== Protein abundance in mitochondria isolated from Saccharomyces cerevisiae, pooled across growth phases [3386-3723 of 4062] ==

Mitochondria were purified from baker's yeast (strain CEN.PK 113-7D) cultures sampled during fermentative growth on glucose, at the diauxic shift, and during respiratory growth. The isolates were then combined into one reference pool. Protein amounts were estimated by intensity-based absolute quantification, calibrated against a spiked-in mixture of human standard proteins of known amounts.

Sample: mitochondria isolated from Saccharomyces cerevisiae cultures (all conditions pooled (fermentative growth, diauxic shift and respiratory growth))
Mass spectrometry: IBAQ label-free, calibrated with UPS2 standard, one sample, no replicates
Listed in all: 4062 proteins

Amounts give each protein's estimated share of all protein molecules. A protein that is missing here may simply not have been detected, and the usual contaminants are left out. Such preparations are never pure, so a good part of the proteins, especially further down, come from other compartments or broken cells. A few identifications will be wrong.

Rank,Gene name,Accession,Name,Share (ppm)
3386,NPP1,P25353,Ectonucleotide pyrophosphatase/phosphodiesterase 1,0.81
3387,HEM4,P06174,Uroporphyrinogen-III synthase,0.81
3388,TAH11,P47112,Cell division cycle protein CDT1,0.81
3389,MKK2,P32491,MAP kinase kinase MKK2/SSP33,0.81
3390,YLR173W,Q06247,Putative uncharacterized protein YLR173W,0.81
3391,GCD10,P41814,tRNA (adenine(58)-N(1))-methyltransferase non-catalytic subunit TRM6,0.8
3392,YLR257W,Q06146,Uncharacterized protein YLR257W,0.8
3393,PRP19,P32523,Pre-mRNA-processing factor 19,0.8
3394,RDH54,P38086,DNA repair and recombination protein RDH54,0.79
3395,HEL2,Q05580,E3 ubiquitin-protein ligase HEL2,0.79
3396,RQT4,P36119,RQC trigger complex subunit RQT4,0.79
3397,HOS2,P53096,Probable histone deacetylase HOS2,0.79
3398,YMR265C,Q03508,Uncharacterized protein YMR265C,0.79
3399,MUK1,Q02866,Protein MUK1,0.79
3400,MAD2,P40958,Mitotic spindle checkpoint component MAD2,0.79
3401,ATG18,P43601,Autophagy-related protein 18,0.79
3402,TRK1,P12685,High-affinity potassium transport protein,0.79
3403,DUS3,Q06053,tRNA-dihydrouridine(47) synthase [NAD(P)(+)],0.78
3404,GNP1,P48813,High-affinity glutamine permease,0.78
3405,RAD51,P25454,DNA repair protein RAD51,0.78
3406,HST2,P53686,NAD-dependent protein deacetylase HST2,0.78
3407,KNS1,P32350,Dual specificity protein kinase KNS1,0.78
3408,MUD2,P36084,Splicing factor MUD2,0.78
3409,AME1,P38313,Inner kinetochore subunit AME1,0.77
3410,ROM2,P51862,RHO1 GDP-GTP exchange protein 2,0.77
3411,YTA6,P40328,Probable 26S proteasome subunit YTA6,0.77
3412,YPK3,P38070,Serine/threonine-protein kinase YPK3,0.77
3413,YNL234W,P53857,Uncharacterized globin-like protein YNL234W,0.77
3414,SLO1,Q3E784,SCOCO-like protein 1,0.77
3415,NUR1,Q12066,Nuclear rim protein 1,0.77
3416,BSC6,Q08280,Bypass of stop codon protein 6,0.76
3417,ATG20,Q07528,Autophagy-related protein 20,0.76
3418,CYK3,Q07533,Cytokinesis protein 3,0.76
3419,YPR071W,Q12346,Uncharacterized membrane protein YPR071W,0.76
3420,PUS1,Q12211,tRNA pseudouridine synthase 1,0.76
3421,RSB1,Q08417,Sphingoid long-chain base transporter RSB1,0.75
3422,STE50,P25344,Protein STE50,0.75
3423,ZNG1,P53729,Zinc-regulated GTPase metalloprotein activator 1,0.75
3424,AHC1,Q12433,Protein AHC1,0.75
3425,EMP65,P40085,Endoplasmic reticulum membrane protein 65,0.75
3426,BUD7,Q08754,Bud site selection protein 7,0.75
3427,CSA1,Q06616,CDC5 pindle pole body anchor protein 1,0.75
3428,DAL3,P32459,Ureidoglycolate lyase,0.75
3429,TYW3,P53177,tRNA wybutosine-synthesizing protein 3,0.74
3430,RQC1,Q05468,Ribosome quality control complex subunit 1,0.74
3431,MAF1,P41910,Repressor of RNA polymerase III transcription MAF1,0.74
3432,PML39,Q03760,Pre-mRNA leakage protein 39,0.73
3433,INP51,P40559,"Phosphatidylinositol 4,5-bisphosphate 5-phosphatase INP51",0.73
3434,INP52,P50942,Polyphosphatidylinositol phosphatase INP52,0.73
3435,RBS1,Q05672,RNA-binding suppressor of PAS kinase protein 1,0.73
3436,GIS4,Q04233,Protein GIS4,0.73
3437,YLR152C,P54072,Uncharacterized transporter YLR152C,0.73
3438,KTR7,P40504,Probable mannosyltransferase KTR7,0.73
3439,SRB2,P34162,Mediator of RNA polymerase II transcription subunit 20,0.73
3440,BIT61,P47041,Target of rapamycin complex 2 subunit BIT61,0.73
3441,CCZ1,P38273,Vacuolar fusion protein CCZ1,0.73
3442,SGF73,P53165,SAGA complex subunit SGF73,0.73
3443,MGA2,P40578,Protein MGA2,0.73
3444,UBP7,P40453,Ubiquitin carboxyl-terminal hydrolase 7,0.73
3445,PDR11,P40550,ATP-dependent permease PDR11,0.72
3446,GEF1,P37020,Anion/proton exchange transporter GEF1,0.72
3447,CUE3,P53137,RQC trigger complex subunit CUE3,0.72
3448,TRL1,P09880,tRNA ligase,0.72
3449,PKH2,Q12236,Serine/threonine-protein kinase PKH2,0.72
3450,CSR2,Q12734,Transcription factor CSR2,0.72
3451,YDR179W-A,Q03983,Uncharacterized protein YDR179W-A,0.72
3452,KAP122,P32767,Importin beta-like protein KAP122,0.72
3453,PHO87,P25360,Inorganic phosphate transporter PHO87,0.72
3454,TFB1,P32776,General transcription and DNA repair factor IIH subunit TFB1,0.71
3455,UTP14,Q04500,U3 small nucleolar RNA-associated protein 14,0.71
3456,AVT5,P38176,Vacuolar amino acid transporter 5,0.71
3457,KCC4,P25389,Probable serine/threonine-protein kinase KCC4,0.71
3458,SAC3,P46674,Nuclear mRNA export protein SAC3,0.71
3459,PNG1,Q02890,Peptide-N(4)-(N-acetyl-beta-glucosaminyl)asparagine amidase,0.71
3460,NSE3,Q05541,Non-structural maintenance of chromosome element 3,0.71
3461,MTC2,P34246,Maintenance of telomere capping protein 2,0.71
3462,BRE1,Q07457,E3 ubiquitin-protein ligase BRE1,0.7
3463,UGA2,P38067,Succinate-semialdehyde dehydrogenase [NADP(+)],0.7
3464,BIM1,P40013,Protein BIM1,0.7
3465,BNI4,P53858,Protein BNI4,0.7
3466,COG3,P40094,Conserved oligomeric Golgi complex subunit 3,0.7
3467,NKP1,Q12493,Inner kinetochore subunit NKP1,0.7
3468,ELM1,P32801,Serine/threonine-protein kinase ELM1,0.7
3469,PET20,Q99373,"Protein PET20, mitochondrial",0.69
3470,RCM1,P53972,25S rRNA (cytosine(2278)-C(5))-methyltransferase,0.69
3471,OPI10,Q08202,Protein OPI10,0.69
3472,BPL1,P48445,Biotin--protein ligase,0.69
3473,SDA1,P53313,Protein SDA1,0.69
3474,HAP1,P0CE41,Heme-responsive zinc finger transcription factor HAP1,0.69
3475,UPF3,P48412,Nonsense-mediated mRNA decay protein 3,0.69
3476,MTC6,P38849,Maintenance of telomere capping protein 6,0.69
3477,ISN1,Q99312,IMP-specific 5'-nucleotidase 1,0.69
3478,SWI6,P09959,Regulatory protein SWI6,0.68
3479,TEX1,P53851,Protein TEX1,0.68
3480,NMD5,P46970,Nonsense-mediated mRNA decay protein 5,0.68
3481,UBP5,P39944,Ubiquitin carboxyl-terminal hydrolase 5,0.68
3482,WAR1,Q03631,Weak acid resistance protein 1,0.68
3483,SNU71,P53207,U1 small nuclear ribonucleoprotein component SNU71,0.68
3484,NCL1,P38205,Multisite-specific tRNA:(cytosine-C(5))-methyltransferase,0.68
3485,SPB4,P25808,ATP-dependent rRNA helicase SPB4,0.68
3486,MDN1,Q12019,Midasin,0.68
3487,RKM4,Q12504,Ribosomal lysine N-methyltransferase 4,0.67
3488,YMR1,P47147,Phosphoinositide 3-phosphatase,0.67
3489,MED2,Q12124,Mediator of RNA polymerase II transcription subunit 2,0.67
3490,ATG1,P53104,Serine/threonine-protein kinase ATG1,0.67
3491,FAL1,Q12099,ATP-dependent RNA helicase FAL1,0.67
3492,ECM16,Q04217,Probable ATP-dependent RNA helicase DHR1,0.67
3493,VPS36,Q06696,Vacuolar protein-sorting-associated protein 36,0.67
3494,RTC1,Q08281,Restriction of telomere capping protein 1,0.66
3495,PIF1,P07271,ATP-dependent DNA helicase PIF1,0.66
3496,LSM1,P47017,LSM1-LSM7 complex subunit LSM1,0.66
3497,BUD27,P43573,Bud site selection protein 27,0.66
3498,PCF11,P39081,Protein PCF11,0.66
3499,MUB1,Q03162,MYND-type zinc finger protein MUB1,0.66
3500,THI80,P35202,Thiamine pyrophosphokinase,0.66
3501,YFR016C,P43597,Uncharacterized protein YFR016C,0.66
3502,DCR2,Q05924,Phosphatase DCR2,0.66
3503,YJL218W,P40892,Putative acetyltransferase YJL218W,0.65
3504,NMA111,P53920,Pro-apoptotic serine protease NMA111,0.65
3505,SMC5,Q08204,Structural maintenance of chromosomes protein 5,0.65
3506,BSD2,P38356,Metal homeostatis protein BSD2,0.65
3507,JJJ1,P53863,J protein JJJ1,0.65
3508,YFR018C,P43599,Uncharacterized protein YFR018C,0.65
3509,NUF2,P33895,Kinetochore protein NUF2,0.65
3510,CHK1,P38147,Serine/threonine-protein kinase CHK1,0.65
3511,UGA3,P26370,Transcriptional activator protein UGA3,0.64
3512,AIM33,Q04516,Uncharacterized oxidoreductase AIM33,0.64
3513,GCD2,P12754,Translation initiation factor eIF2B subunit delta,0.64
3514,FMO1,P38866,Thiol-specific monooxygenase,0.64
3515,BRR1,Q99177,Pre-mRNA-splicing factor BRR1,0.64
3516,YLR149C,Q99296,Uncharacterized protein YLR149C,0.64
3517,LAG2,Q92325,Cullin-associated NEDD8-dissociated protein 1 homolog,0.63
3518,SAS3,P34218,Histone acetyltransferase SAS3,0.63
3519,GZF3,P42944,Protein GZF3,0.63
3520,PXA1,P41909,Peroxisomal long-chain fatty acid import protein 2,0.63
3521,VAN1,P23642,Mannan polymerase I complex VAN1 subunit,0.63
3522,SUL2,Q12325,Sulfate permease 2,0.63
3523,BIO5,P53744,7-keto 8-aminopelargonic acid transporter,0.62
3524,ATG39,Q06159,Autophagy-related protein 39,0.62
3525,PEX27,Q08580,Peroxisomal membrane protein PEX27,0.62
3526,TAH18,Q12181,NADPH-dependent diflavin oxidoreductase 1,0.62
3527,COG1,P53079,Conserved oligomeric Golgi complex subunit 1,0.62
3528,SOK2,P53438,Protein SOK2,0.62
3529,CFD1,P40558,Cytosolic Fe-S cluster assembly factor CFD1,0.61
3530,UBP14,P38237,Ubiquitin carboxyl-terminal hydrolase 14,0.61
3531,ATG26,Q06321,Sterol 3-beta-glucosyltransferase,0.61
3532,FUN19,P28003,SWIRM domain-containing protein FUN19,0.61
3533,SYM1,Q06563,Protein SYM1,0.61
3534,DHR2,P36009,Probable ATP-dependent RNA helicase DHR2,0.61
3535,SMC6,Q12749,Structural maintenance of chromosomes protein 6,0.6
3536,LRE1,P25579,Laminarase-resistance protein LRE1,0.6
3537,ATG36,P46983,Autophagy-related protein 36,0.6
3538,PFK26,P40433,6-phosphofructo-2-kinase 1,0.6
3539,EXG1,P23776,"Glucan 1,3-beta-glucosidase I/II",0.6
3540,RKM5,Q12367,Ribosomal lysine N-methyltransferase 5,0.6
3541,GDE1,Q02979,Glycerophosphocholine phosphodiesterase GDE1,0.6
3542,SKN1,P33336,Beta-glucan synthesis-associated protein SKN1,0.6
3543,RIO1,Q12196,Serine/threonine-protein kinase RIO1,0.6
3544,TDA11,P38854,Topoisomerase I damage affected protein 11,0.59
3545,ICE2,P40499,Protein ICE2,0.59
3546,YPL191C,Q08930,Ubiquitin carboxyl-terminal hydrolase MIY1,0.59
3547,MNT3,P40549,"Alpha-1,3-mannosyltransferase MNT3",0.59
3548,AVO1,Q08236,Target of rapamycin complex 2 subunit AVO1,0.59
3549,CMC4,Q3E7A9,"Cx9C motif-containing protein 4, mitochondrial",0.59
3550,FIG4,P42837,Polyphosphoinositide phosphatase,0.59
3551,PHR1,P05066,"Deoxyribodipyrimidine photo-lyase, mitochondrial",0.59
3552,UFD4,P33202,Ubiquitin fusion degradation protein 4,0.58
3553,GSM1,P42950,Glucose starvation modulator protein 1,0.58
3554,YBR242W,P38331,5'-deoxynucleotidase YBR242W,0.58
3555,CDC7,P06243,Cell division control protein 7,0.58
3556,RUD3,Q12234,GRIP domain-containing protein RUD3,0.58
3557,OCH1,P31755,"Initiation-specific alpha-1,6-mannosyltransferase",0.58
3558,NOP8,Q08287,60S ribosome subunit biogenesis protein NOP8,0.58
3559,NUT1,P53114,Mediator of RNA polymerase II transcription subunit 5,0.58
3560,ENV11,P53246,Late endosome and vacuole interface protein 11,0.58
3561,NSE1,Q07913,Non-structural maintenance of chromosomes element 1,0.57
3562,CEF1,Q03654,Pre-mRNA-splicing factor CEF1,0.57
3563,SEF1,P34228,Putative transcription factor SEF1,0.57
3564,PRP4,P20053,U4/U6 small nuclear ribonucleoprotein PRP4,0.57
3565,CTR86,P25355,Ataxin-10 homolog,0.57
3566,CTT1,P06115,Catalase T,0.57
3567,RNH1,Q04740,Ribonuclease H,0.57
3568,ATG7,P38862,Ubiquitin-like modifier-activating enzyme ATG7,0.57
3569,GRR1,P24814,SCF E3 ubiquitin ligase complex F-box protein GRR1,0.57
3570,PEX5,P35056,Peroxisomal targeting signal receptor,0.56
3571,YDR132C,Q03900,Uncharacterized protein YDR132C,0.56
3572,YOL075C,Q08234,Uncharacterized ABC transporter ATP-binding protein/permease YOL075C,0.56
3573,MFG1,Q07684,Morphogenetic regulator of filamentous growth protein 1,0.56
3574,NST1,P53935,Stress response protein NST1,0.56
3575,BLI1,P35727,Biogenesis of lysosome-related organelles complex 1 subunit BLI1,0.56
3576,IRE1,P32361,Serine/threonine-protein kinase/endoribonuclease IRE1,0.55
3577,YMR206W,Q03695,Uncharacterized protein YMR206W,0.55
3578,OTU2,P38747,OTU domain-containing protein 2,0.55
3579,TPT1,Q12272,tRNA 2'-phosphotransferase,0.54
3580,RMD6,P39975,Sporulation protein RMD6,0.54
3581,ZRG17,P53735,Protein ZRG17,0.54
3582,JID1,Q12350,J domain-containing protein 1,0.54
3583,UME6,P39001,Transcriptional regulatory protein UME6,0.54
3584,SAS2,P40963,Histone acetyltransferase SAS2,0.54
3585,SQS1,P53866,Protein SQS1,0.54
3586,MRD1,Q06106,Multiple RNA-binding domain-containing protein 1,0.53
3587,ATG16,Q03818,Autophagy protein 16,0.53
3588,MKK1,P32490,MAP kinase kinase MKK1/SSP32,0.53
3589,SET5,P38890,Histone-lysine N-methyltransferase SET5,0.53
3590,MTC4,P38335,Maintenance of telomere capping protein 4,0.53
3591,MED1,Q12321,Mediator of RNA polymerase II transcription subunit 1,0.52
3592,DUG3,P53871,Probable glutamine amidotransferase DUG3,0.52
3593,TOF1,P53840,Topoisomerase 1-associated factor 1,0.52
3594,NSA1,P53136,Ribosome biogenesis protein NSA1,0.52
3595,YJL016W,P47072,Uncharacterized protein YJL016W,0.52
3596,SLX9,P53251,Ribosome biogenesis protein SLX9,0.52
3597,RAD16,P31244,DNA repair protein RAD16,0.52
3598,SNF8,Q12483,Vacuolar-sorting protein SNF8,0.51
3599,YCL049C,P25577,Uncharacterized protein YCL049C,0.51
3600,RBD2,Q12270,Rhomboid-type serine protease 2,0.51
3601,HOS1,Q12214,Histone deacetylase HOS1,0.51
3602,YCR061W,P25639,Uncharacterized membrane protein YCR061W,0.5
3603,YSH1,Q06224,Endoribonuclease YSH1,0.5
3604,YER034W,P40022,Uncharacterized protein YER034W,0.5
3605,REX3,Q12090,RNA exonuclease 3,0.5
3606,CTK3,P46963,CTD kinase subunit gamma,0.5
3607,YLR177W,Q06251,Uncharacterized protein YLR177W,0.5
3608,ACE2,P21192,Metallothionein expression activator,0.49
3609,THP3,Q12049,Protein THP3,0.49
3610,HBT1,Q07653,Protein HBT1,0.49
3611,MED8,P38304,Mediator of RNA polymerase II transcription subunit 8,0.49
3612,ATG38,Q05789,PtdIns3K complex I subunit atg38,0.49
3613,STE7,P06784,Serine/threonine-protein kinase STE7,0.49
3614,RAV1,P47104,Regulator of V-ATPase in vacuolar membrane protein 1,0.49
3615,TRS65,P32893,Trafficking protein particle complex II-specific subunit 65,0.49
3616,GAL80,P04387,Galactose/lactose metabolism regulatory protein GAL80,0.49
3617,UFE1,P41834,Syntaxin UFE1,0.49
3618,IPI1,P38803,Pre-rRNA-processing protein IPI1,0.48
3619,VMS1,Q04311,tRNA endonuclease VMS1,0.48
3620,URK1,P27515,Uridine kinase,0.48
3621,KXD1,P53158,Biogenesis of lysosome-related organelles complex 1 subunit KXD1,0.48
3622,RAV2,Q03956,Regulator of V-ATPase in vacuolar membrane protein 2,0.48
3623,SBE22,P38814,Protein SBE22,0.48
3624,UBR1,P19812,E3 ubiquitin-protein ligase UBR1,0.48
3625,YRF1-1,P0CX20,Y' element ATP-dependent helicase protein 1 copy 1,0.48
3626,SGM1,P47166,Protein SGM1,0.47
3627,PIK1,P39104,Phosphatidylinositol 4-kinase PIK1,0.47
3628,YIL055C,P40523,Uncharacterized protein YIL055C,0.47
3629,SPE2,P21182,S-adenosylmethionine decarboxylase proenzyme,0.47
3630,VPS3,P23643,Vacuolar protein sorting-associated protein 3,0.47
3631,RRT13,P40042,Regulator of rDNA transcription protein 13,0.47
3632,TRM11,Q12463,tRNA (guanine(10)-N(2))-methyltransferase,0.47
3633,YER152C,P10356,Uncharacterized protein YER152C,0.47
3634,FLC1,Q08967,Flavin carrier protein 1,0.47
3635,GIS1,Q03833,Transcriptional activator/repressor GIS1,0.47
3636,CPR4,P25334,Peptidyl-prolyl cis-trans isomerase CPR4,0.46
3637,ASP3-4,P0CX79,L-asparaginase 2-4,0.46
3638,PRK1,P40494,Actin-regulating kinase PRK1,0.46
3639,YGR127W,P53275,Uncharacterized protein YGR127W,0.46
3640,PRP22,P24384,Pre-mRNA-splicing factor ATP-dependent RNA helicase PRP22,0.46
3641,YBR197C,P38306,Uncharacterized protein YBR197C,0.46
3642,THP1,Q08231,Nuclear mRNA export protein THP1,0.46
3643,COG5,P53951,Conserved oligomeric Golgi complex subunit 5,0.46
3644,HOF1,Q05080,Cytokinesis protein 2,0.46
3645,SMF2,P38778,Manganese transporter SMF2,0.46
3646,ALF1,P53904,Tubulin-specific chaperone B,0.46
3647,SIN4,P32259,Mediator of RNA polymerase II transcription subunit 16,0.46
3648,MCM22,P47167,Inner kinetochore subunit MCM22,0.46
3649,YBR062C,P38239,Uncharacterized RING finger protein YBR062C,0.46
3650,BPH1,P25356,Beige protein homolog 1,0.46
3651,AQY3,P43549,Aquaglycerol porin AQY3,0.46
3652,KAR1,P11927,Cell division control protein KAR1,0.45
3653,YRR1,Q12172,Zinc finger transcription factor YRR1,0.45
3654,YLR287C,Q05881,Uncharacterized protein YLR287C,0.45
3655,PEX8,P53248,Peroxisomal biogenesis factor 8,0.45
3656,DUO1,P53168,DASH complex subunit DUO1,0.44
3657,MET32,Q12041,Transcriptional regulator MET32,0.44
3658,GRC3,Q07845,Polynucleotide 5'-hydroxyl-kinase GRC3,0.44
3659,YIL001W,P40560,Ankyrin repeat-containing protein YIL001W,0.44
3660,ESBP6,P53918,Uncharacterized transporter ESBP6,0.44
3661,RAD9,P14737,DNA repair protein RAD9,0.43
3662,FRT1,Q99332,Protein HPH1,0.43
3663,TOM1,Q03280,E3 ubiquitin-protein ligase TOM1,0.43
3664,KEX2,P13134,Kexin,0.43
3665,NRG1,Q03125,Transcriptional regulator NRG1,0.43
3666,VPS9,P54787,Vacuolar protein sorting-associated protein 9,0.43
3667,TOF2,Q02208,Topoisomerase 1-associated factor 2,0.43
3668,MET30,P39014,F-box protein MET30,0.43
3669,RIM101,P33400,pH-response transcription factor pacC/RIM101,0.42
3670,TBS1,P38114,Uncharacterized transcriptional regulatory protein TBS1,0.42
3671,TGL4,P36165,Triacylglycerol lipase 4,0.42
3672,VAC7,P53950,Vacuolar segregation protein 7,0.42
3673,DIA1,P54005,Protein DIA1,0.42
3674,PRP31,P49704,Pre-mRNA-processing factor 31,0.42
3675,ALK1,P43633,Serine/threonine-protein kinase Haspin homolog ALK1,0.42
3676,RIA1,P53893,Ribosome assembly protein 1,0.42
3677,VPS62,P53285,Vacuolar protein sorting-associated protein 62,0.41
3678,PAN2,P53010,PAN2-PAN3 deadenylation complex catalytic subunit PAN2,0.41
3679,PLP1,Q04004,Phosducin-like protein 1,0.41
3680,RPI1,P23250,Negative RAS protein regulator protein,0.41
3681,RGL1,Q12194,RHO1 GEF localizing protein 1,0.41
3682,LOT6,Q07923,NAD(P)H-dependent FMN reductase LOT6,0.41
3683,BEM4,P39011,GTPase-GDP dissociation stimulator BEM4,0.41
3684,TRM12,Q04235,tRNA wybutosine-synthesizing protein 2,0.41
3685,MSB3,P48566,GTPase-activating protein GYP3,0.41
3686,YBR225W,P38321,Uncharacterized protein YBR225W,0.41
3687,GTR1,Q00582,GTP-binding protein GTR1,0.41
3688,YRF1-7,P0CX15,Y' element ATP-dependent helicase protein 1 copy 7,0.4
3689,PEF1,P53238,Peflin,0.4
3690,MNN4,P36044,Mannosyltransferase regulator 4,0.4
3691,HPM1,P40481,Histidine protein methyltransferase 1,0.4
3692,VBA4,Q04602,Vacuolar basic amino acid transporter 4,0.4
3693,DAS1,P47005,F-box protein DAS1,0.4
3694,ABZ2,Q03266,Aminodeoxychorismate lyase,0.4
3695,RPC34,P32910,DNA-directed RNA polymerase III subunit RPC6,0.4
3696,HDA2,Q06629,HDA1 complex subunit 2,0.4
3697,YGR210C,P42942,Uncharacterized GTP-binding protein YGR210C,0.4
3698,BIT2,P38346,Probable target of rapamycin complex 2 subunit BIT2,0.4
3699,SNF3,P10870,Low glucose sensor SNF3,0.4
3700,RPH1,P39956,DNA damage-responsive transcriptional repressor RPH1,0.4
3701,ARA2,Q04212,D-arabinose 1-dehydrogenase,0.4
3702,ATG23,Q06671,Autophagy-related protein 23,0.39
3703,YLR046C,Q12253,Uncharacterized membrane protein YLR046C,0.39
3704,GLC3,P32775,"1,4-alpha-glucan-branching enzyme",0.39
3705,SPO71,Q03868,Prospore membrane adapter protein SPO71,0.39
3706,NSE4,P43124,Non-structural maintenance of chromosome element 4,0.39
3707,IRC8,P47046,Uncharacterized protein IRC8,0.39
3708,ROY1,Q04847,Non-SCF-type F-box protein ROY1,0.39
3709,SWA2,Q06677,Auxilin-like clathrin uncoating factor SWA2,0.38
3710,YKU80,Q04437,ATP-dependent DNA helicase II subunit 2,0.38
3711,VID30,P53076,GID complex subunit 1,0.38
3712,TUB4,P53378,Tubulin gamma chain,0.38
3713,PEP7,P32609,Vacuolar segregation protein PEP7,0.38
3714,AVO2,Q04749,Target of rapamycin complex 2 subunit AVO2,0.38
3715,VTA1,Q06263,Vacuolar protein sorting-associated protein VTA1,0.38
3716,TFG2,P41896,Transcription initiation factor IIF subunit beta,0.37
3717,YMR253C,Q04835,Uncharacterized membrane protein YMR253C,0.37
3718,TOS7,Q08157,Uncharacterized membrane protein TOS7,0.37
3719,TOP3,P13099,DNA topoisomerase 3,0.37
3720,CTF4,Q01454,DNA polymerase alpha-binding protein,0.37
3721,BUD14,P27637,Bud site selection protein 14,0.37
3722,PUS9,Q12069,"tRNA pseudouridine(32) synthase, mitochondrial",0.36
3723,STP1,Q00947,Transcription factor STP1,0.36